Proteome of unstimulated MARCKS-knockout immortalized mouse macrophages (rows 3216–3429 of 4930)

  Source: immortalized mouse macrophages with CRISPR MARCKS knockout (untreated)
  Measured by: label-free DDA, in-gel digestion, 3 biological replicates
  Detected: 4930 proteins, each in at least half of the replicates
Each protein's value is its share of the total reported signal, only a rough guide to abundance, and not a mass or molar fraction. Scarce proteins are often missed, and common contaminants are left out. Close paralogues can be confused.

3216. Exoc3, Exocyst complex component 3 | 14 ppm
3217. Nadk2, NAD kinase 2, mitochondrial | 14 ppm
3218. Cnrip1, CB1 cannabinoid receptor-interacting protein 1 | 14 ppm
3219. Ttc4, Tetratricopeptide repeat protein 4 | 13 ppm
3220. Icam1, Intercellular adhesion molecule 1 | 13 ppm
3221. Ptdss1, Phosphatidylserine synthase 1 | 13 ppm
3222. Prc1, Protein regulator of cytokinesis 1 | 13 ppm
3223. Ppil2, RING-type E3 ubiquitin-protein ligase PPIL2 | 13 ppm
3224. Mindy3, Ubiquitin carboxyl-terminal hydrolase MINDY-3 | 13 ppm, detected in 2 of 3
3225. Telo2, Telomere length regulation protein TEL2 homolog | 13 ppm
3226. Pafah1b3, Platelet-activating factor acetylhydrolase IB subunit alpha1 | 13 ppm
3227. Isy1, Pre-mRNA-splicing factor ISY1 homolog | 13 ppm
3228. Btf3l4, Transcription factor BTF3 homolog 4 | 13 ppm
3229. Senp1, Sentrin-specific protease 1 | 13 ppm
3230. Yrdc, Threonylcarbamoyl-AMP synthase | 13 ppm
3231. Mrpl40, Large ribosomal subunit protein mL40 | 13 ppm
3232. Myd88, Myeloid differentiation primary response protein MyD88 | 13 ppm
3233. Erbin, Erbin | 13 ppm
3234. Ppil3, Peptidyl-prolyl cis-trans isomerase-like 3 | 13 ppm
3235. Eri1, 3'-5' exoribonuclease 1 | 13 ppm
3236. Surf4, Surfeit locus protein 4 | 13 ppm
3237. Ciao2a, Cytosolic iron-sulfur assembly component 2A | 13 ppm
3238. Prkar2b, cAMP-dependent protein kinase type II-beta regulatory subunit | 13 ppm
3239. Ccna2, Cyclin-A2 | 13 ppm
3240. Rida, 2-iminobutanoate/2-iminopropanoate deaminase | 13 ppm
3241. Mrpl10, Large ribosomal subunit protein uL10m | 13 ppm
3242. Trmt5, tRNA (guanine(37)-N(1))-methyltransferase | 13 ppm
3243. Pigk, GPI-anchor transamidase | 13 ppm
3244. Arid1a, AT-rich interactive domain-containing protein 1A | 13 ppm
3245. Terf2ip, Telomeric repeat-binding factor 2-interacting protein 1 | 13 ppm
3246. Ezr, Ezrin | 13 ppm
3247. Slc2a6, Solute carrier family 2, facilitated glucose transporter member 6 | 13 ppm
3248. Nbn, Nibrin | 13 ppm
3249. Nrf1, Nuclear respiratory factor 1 | 13 ppm
3250. Clpb, Mitochondrial disaggregase | 13 ppm
3251. Mtif2, Translation initiation factor IF-2, mitochondrial | 13 ppm
3252. Cog6, Conserved oligomeric Golgi complex subunit 6 | 13 ppm
3253. Wiz, Protein Wiz | 13 ppm
3254. Rsbn1, Lysine-specific demethylase 9 | 13 ppm
3255. Paip1, Polyadenylate-binding protein-interacting protein 1 | 13 ppm
3256. Leo1, RNA polymerase-associated protein LEO1 | 13 ppm
3257. Tecpr1, Tectonin beta-propeller repeat-containing protein 1 | 13 ppm
3258. Gtf2e1, General transcription factor IIE subunit 1 | 13 ppm
3259. Rbm7, RNA-binding protein 7 | 13 ppm
3260. Haus4, HAUS augmin-like complex subunit 4 | 13 ppm
3261. Txnip, Thioredoxin-interacting protein | 13 ppm
3262. Pus7l, Pseudouridylate synthase PUS7L | 13 ppm
3263. Cog2, Conserved oligomeric Golgi complex subunit 2 | 13 ppm
3264. Smg1, Serine/threonine-protein kinase SMG1 | 13 ppm
3265. Lrrc25, Leucine-rich repeat-containing protein 25 | 13 ppm
3266. Lsm7, U6 snRNA-associated Sm-like protein LSm7 | 13 ppm
3267. Mrpl16, Large ribosomal subunit protein uL16m | 13 ppm
3268. Tp53rkb, EKC/KEOPS complex subunit Tp53rkb | 13 ppm
3269. Lrch4, Leucine-rich repeat and calponin homology domain-containing protein 4 | 13 ppm
3270. Tnfaip8, Tumor necrosis factor alpha-induced protein 8 | 13 ppm
3271. Sh3glb2, Endophilin-B2 | 13 ppm
3272. Letmd1, LETM1 domain-containing protein 1 | 13 ppm
3273. Babam1, BRISC and BRCA1-A complex member 1 | 13 ppm
3274. Bnip2, BCL2/adenovirus E1B 19 kDa protein-interacting protein 2 | 13 ppm
3275. Rftn1, Raftlin | 13 ppm
3276. Czib, CXXC motif containing zinc binding protein | 13 ppm
3277. Luzp1, Leucine zipper protein 1 | 13 ppm
3278. Setdb1, Histone-lysine N-methyltransferase SETDB1 | 12 ppm
3279. Vrk2, Serine/threonine-protein kinase VRK2 | 12 ppm
3280. Man1a2, Mannosyl-oligosaccharide 1,2-alpha-mannosidase IB | 12 ppm
3281. Cenpv, Centromere protein V | 12 ppm
3282. Cdk5, Cyclin-dependent kinase 5 | 12 ppm
3283. Pogz, Pogo transposable element with ZNF domain | 12 ppm
3284. Stap1, Signal-transducing adaptor protein 1 | 12 ppm
3285. Cln5, Bis(monoacylglycero)phosphate synthase CLN5 | 12 ppm
3286. Pym1, Partner of Y14 and mago | 12 ppm
3287. Rp2, Protein XRP2 | 12 ppm
3288. Ttk, Dual specificity protein kinase TTK | 12 ppm
3289. Gins4, DNA replication complex GINS protein SLD5 | 12 ppm
3290. Sash3, SAM and SH3 domain-containing protein 3 | 12 ppm
3291. Irgm1, Immunity-related GTPase family M protein 1 | 12 ppm
3292. Arsg, Arylsulfatase G | 12 ppm
3293. Trpc4ap, Short transient receptor potential channel 4-associated protein | 12 ppm
3294. Dcun1d1, DCN1-like protein 1 | 12 ppm
3295. Sephs2, Selenide, water dikinase 2 | 12 ppm
3296. Commd4, COMM domain-containing protein 4 | 12 ppm
3297. Mre11, Double-strand break repair protein MRE11 | 12 ppm
3298. Dtx3l, E3 ubiquitin-protein ligase DTX3L | 12 ppm
3299. Dok3, Docking protein 3 | 12 ppm
3300. Dctn4, Dynactin subunit 4 | 12 ppm
3301. Med17, Mediator of RNA polymerase II transcription subunit 17 | 12 ppm
3302. Nsun5, 28S rRNA (cytosine-C(5))-methyltransferase | 12 ppm
3303. Polr2d, DNA-directed RNA polymerase II subunit RPB4 | 12 ppm
3304. Ak6, Adenylate kinase isoenzyme 6 | 12 ppm
3305. Myo9b, Unconventional myosin-IXb | 12 ppm
3306. Fcgr3, Low affinity immunoglobulin gamma Fc region receptor III | 12 ppm
3307. Scrn2, Secernin-2 | 12 ppm
3308. Kif2c, Kinesin-like protein KIF2C | 12 ppm
3309. Yy1, Transcriptional repressor protein YY1 | 12 ppm
3310. Map2k7, Dual specificity mitogen-activated protein kinase kinase 7 | 12 ppm
3311. Znf593, Zinc finger protein 593 | 12 ppm
3312. Slc15a4, Solute carrier family 15 member 4 | 12 ppm
3313. Eci2, Enoyl-CoA delta isomerase 2 | 12 ppm
3314. Ndufb6, NADH dehydrogenase [ubiquinone] 1 beta subcomplex subunit 6 | 12 ppm
3315. Hdhd5, Haloacid dehalogenase-like hydrolase domain-containing 5 | 12 ppm
3316. Ephx1, Epoxide hydrolase 1 | 12 ppm
3317. Mtmr6, Phosphatidylinositol-3,5-bisphosphate 3-phosphatase MTMR6 | 12 ppm
3318. Ube2a, Ubiquitin-conjugating enzyme E2 A | 12 ppm
3319. Aagab, Alpha- and gamma-adaptin-binding protein p34 | 12 ppm
3320. Plcb2, 1-phosphatidylinositol 4,5-bisphosphate phosphodiesterase beta-2 | 12 ppm
3321. Becn1, Beclin-1 | 12 ppm
3322. Osbpl9, Oxysterol-binding protein-related protein 9 | 12 ppm
3323. Rpl39, Large ribosomal subunit protein eL39 | 12 ppm
3324. Dars2, Aspartate--tRNA ligase, mitochondrial | 12 ppm
3325. Ncor1, Nuclear receptor corepressor 1 | 12 ppm
3326. Zng1, Zinc-regulated GTPase metalloprotein activator 1 | 12 ppm
3327. Rprd2, Regulation of nuclear pre-mRNA domain-containing protein 2 | 12 ppm
3328. Cmip, C-Maf-inducing protein | 12 ppm, detected in 2 of 3
3329. Nfyc, Nuclear transcription factor Y subunit gamma | 12 ppm
3330. Trappc11, Trafficking protein particle complex subunit 11 | 12 ppm
3331. Rad51, DNA repair protein RAD51 homolog 1 | 12 ppm
3332. Rnf2, E3 ubiquitin-protein ligase RING2 | 12 ppm
3333. Ercc2, General transcription and DNA repair factor IIH helicase subunit XPD | 12 ppm
3334. Limd2, LIM domain-containing protein 2 | 12 ppm
3335. Wdr4, tRNA (guanine-N(7)-)-methyltransferase non-catalytic subunit WDR4 | 12 ppm
3336. Dusp12, Dual specificity protein phosphatase 12 | 12 ppm
3337. Itgb5, Integrin beta-5 | 12 ppm
3338. Mrps21, Small ribosomal subunit protein bS21m | 12 ppm
3339. Rbm34, RNA-binding protein 34 | 12 ppm
3340. Trir, Telomerase RNA component interacting RNase | 12 ppm
3341. H1-0, Histone H1.0 | 12 ppm
3342. Lancl2, LanC-like protein 2 | 12 ppm
3343. Rnf31, E3 ubiquitin-protein ligase RNF31 | 12 ppm
3344. Polr2g, DNA-directed RNA polymerase II subunit RPB7 | 12 ppm
3345. Rpp25l, Ribonuclease P protein subunit p25-like protein | 12 ppm
3346. Vps26c, Vacuolar protein sorting-associated protein 26C | 12 ppm
3347. Praf2, PRA1 family protein 2 | 12 ppm
3348. Chaf1a, Chromatin assembly factor 1 subunit A | 12 ppm
3349. P2rx4, P2X purinoceptor 4 | 12 ppm
3350. Ints8, Integrator complex subunit 8 | 12 ppm
3351. Tti2, TELO2-interacting protein 2 | 12 ppm
3352. Riok2, Serine/threonine-protein kinase RIO2 | 12 ppm
3353. Gatd3, Glutamine amidotransferase-like class 1 domain-containing protein 3, mitochondrial | 12 ppm
3354. Asf1b, Histone chaperone ASF1B | 11 ppm
3355. Rras, Ras-related protein R-Ras | 11 ppm
3356. Snf8, Vacuolar-sorting protein SNF8 | 11 ppm
3357. Spdl1, Protein Spindly | 11 ppm
3358. Cwc15, Spliceosome-associated protein CWC15 homolog | 11 ppm
3359. Ppfibp1, Liprin-beta-1 | 11 ppm
3360. Tprkb, EKC/KEOPS complex subunit Tprkb | 11 ppm
3361. Abcb8, Mitochondrial potassium channel ATP-binding subunit | 11 ppm
3362. Tmem167a, Protein kish-A | 11 ppm
3363. Faim, Fas apoptotic inhibitory molecule 1 | 11 ppm
3364. Lrrc58, Leucine-rich repeat-containing protein 58 | 11 ppm
3365. Psmb9, Proteasome subunit beta type-9 | 11 ppm
3366. LRWD1, Leucine-rich repeat and WD repeat-containing protein 1 | 11 ppm
3367. Ntmt1, N-terminal Xaa-Pro-Lys N-methyltransferase 1 | 11 ppm
3368. Manba, Beta-mannosidase | 11 ppm
3369. Ly86, Lymphocyte antigen 86 | 11 ppm
3370. Cds2, Phosphatidate cytidylyltransferase 2 | 11 ppm
3371. Afg1l, AFG1-like ATPase | 11 ppm
3372. Brat1, Integrator complex assembly factor BRAT1 | 11 ppm
3373. Nfkb2, Nuclear factor NF-kappa-B p100 subunit | 11 ppm
3374. Hsdl1, Inactive hydroxysteroid dehydrogenase-like protein 1 | 11 ppm
3375. Pacs1, Phosphofurin acidic cluster sorting protein 1 | 11 ppm
3376. Cd28, T-cell-specific surface glycoprotein CD28 | 11 ppm
3377. Cuta, Protein CutA | 11 ppm
3378. Chkb, Choline/ethanolamine kinase | 11 ppm
3379. Rabggtb, Geranylgeranyl transferase type-2 subunit beta | 11 ppm
3380. Hspa1a, Heat shock 70 kDa protein 1A | 11 ppm
3381. Rrn3, RNA polymerase I-specific transcription initiation factor RRN3 | 11 ppm
3382. Atg2b, Autophagy-related protein 2 homolog B | 11 ppm
3383. Man2c1, Alpha-mannosidase 2C1 | 11 ppm
3384. Ankle2, Ankyrin repeat and LEM domain-containing protein 2 | 11 ppm
3385. Cdca8, Borealin | 11 ppm
3386. Pdlim4, PDZ and LIM domain protein 4 | 11 ppm
3387. Dlgap4, Disks large-associated protein 4 | 11 ppm
3388. Eef1akmt4, EEF1A lysine methyltransferase 4 | 11 ppm
3389. Ciao1, Probable cytosolic iron-sulfur protein assembly protein CIAO1 | 11 ppm
3390. Eepd1, Endonuclease/exonuclease/phosphatase family domain-containing protein 1 | 11 ppm
3391. Tex264, Testis-expressed protein 264 homolog | 11 ppm
3392. Htatsf1, 17S U2 SnRNP complex component HTATSF1 | 11 ppm
3393. Fbxo3, F-box only protein 3 | 11 ppm
3394. Ppip5k2, Inositol hexakisphosphate and diphosphoinositol-pentakisphosphate kinase 2 | 11 ppm
3395. Ogfod1, Prolyl 3-hydroxylase OGFOD1 | 11 ppm
3396. Kif3a, Kinesin-like protein KIF3A | 11 ppm
3397. Gvin1, Interferon-induced very large GTPase 1 | 11 ppm
3398. Bag5, BAG family molecular chaperone regulator 5 | 11 ppm
3399. Fis1, Mitochondrial fission 1 protein | 11 ppm
3400. Aurka, Aurora kinase A | 11 ppm
3401. Lsm14a, Protein LSM14 homolog A | 11 ppm
3402. Bub1, Mitotic checkpoint serine/threonine-protein kinase BUB1 | 11 ppm
3403. Rer1, Protein RER1 | 11 ppm
3404. Tmem126a, Transmembrane protein 126A | 11 ppm
3405. Spryd7, SPRY domain-containing protein 7 | 11 ppm
3406. Atad5, ATPase family AAA domain-containing protein 5 | 11 ppm
3407. Ecd, Protein ecdysoneless homolog | 11 ppm
3408. Mfap1b, Microfibrillar-associated protein 1B | 11 ppm
3409. Selenot, Thioredoxin reductase-like selenoprotein T | 11 ppm
3410. Golm1, Golgi membrane protein 1 | 11 ppm
3411. Syne1, Nesprin-1 | 11 ppm
3412. Mnat1, CDK-activating kinase assembly factor MAT1 | 11 ppm
3413. Nanp, N-acylneuraminate-9-phosphatase | 11 ppm
3414. Arnt, Aryl hydrocarbon receptor nuclear translocator | 11 ppm
3415. Nadk, NAD kinase | 11 ppm
3416. Wdr26, WD repeat-containing protein 26 | 11 ppm
3417. Rab3il1, Guanine nucleotide exchange factor for Rab-3A | 11 ppm
3418. Rpl36a, Large ribosomal subunit protein eL42 | 11 ppm
3419. Gnpnat1, Glucosamine 6-phosphate N-acetyltransferase | 11 ppm
3420. Sec24a, Protein transport protein Sec24A | 11 ppm
3421. Fdx2, Ferredoxin-2, mitochondrial | 11 ppm
3422. Ubl7, Ubiquitin-like protein 7 | 11 ppm
3423. Scarb2, Lysosome membrane protein 2 | 11 ppm
3424. Slfn9, Schlafen family member 9 | 11 ppm
3425. Synj2bp, Synaptojanin-2-binding protein | 10 ppm
3426. Rilpl2, RILP-like protein 2 | 10 ppm
3427. Tdp1, Tyrosyl-DNA phosphodiesterase 1 | 10 ppm
3428. Ndufa7, NADH dehydrogenase [ubiquinone] 1 alpha subcomplex subunit 7 | 10 ppm
3429. Basp1, Brain acid soluble protein 1 | 10 ppm